Title: Macaca fascicularis RAB11 family interacting protein 5 (RAB11FIP5) [A0A2K5UK51]

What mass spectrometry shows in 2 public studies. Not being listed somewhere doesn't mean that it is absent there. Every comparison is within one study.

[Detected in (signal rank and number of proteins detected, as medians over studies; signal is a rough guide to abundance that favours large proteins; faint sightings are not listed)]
* cerebral cortex: no. 1500 of 5300 (1 study)
* spinal cord: no. 2400 of 5200 (1 study)

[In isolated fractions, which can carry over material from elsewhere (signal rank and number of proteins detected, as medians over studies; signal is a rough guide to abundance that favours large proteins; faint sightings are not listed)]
* cerebral cortex, synaptosomes: no. 1300 of 7900 (1 study)